== TBCD – Tubulin-specific chaperone D, Sus scrofa ==

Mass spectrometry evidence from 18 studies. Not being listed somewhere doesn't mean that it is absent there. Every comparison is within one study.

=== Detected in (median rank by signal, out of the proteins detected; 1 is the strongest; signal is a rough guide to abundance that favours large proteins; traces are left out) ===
* caudate nucleus — #650 of 5100 (1 study)
* endometrium — #740 of 5100 (1 study)
* granulosa cells — #880 of 4300 (1 study)
* cerebral cortex — #1200 of 4600 (1 study)
* anterior pituitary cells — #1400 of 6400 (1 study)
* pancreatic ductal organoids — #1700 of 8300 (1 study)
* pancreas — #1500 of 6500 (2 studies, 1400 to 1600)
* kidney — #1200 of 3300 (1 study)
* stomach fundus — #1200 of 2400 (1 study)
* lung — #1900 of 4600 (1 study)
* jejunum — #1700 of 3500 (1 study)
* lung — #1900 of 4200 (2 studies, 1600 to 2300)
* airway leukocytes — #1500 of 2400 (1 study)
* liver — #2300 of 5600 (1 study)
* duodenum — #1800 of 3500 (1 study)
* ileum — #1800 of 3300 (1 study)
* proximal colon — #1900 of 3500 (1 study)
* left atrium — #2400 of 5200 (1 study)
* lung lower lobe — #1900 of 3200 (1 study)
* lung upper lobe — #1800 of 2900 (1 study)
* distal colon — #1900 of 3200 (1 study)
* stomach pylorus — #1800 of 3000 (1 study)
* heart left ventricle — #2000 of 3500 (1 study)
* right ventricle — #2500 of 5000 (1 study)
* left ventricle — #2500 of 5000 (1 study)
* skeletal muscle — #2000 of 3000 (1 study)
* longissimus dorsi muscle — #2600 of 5100 (1 study)
* right atrium — #2600 of 5200 (1 study)
* cecum — #2200 of 3500 (1 study)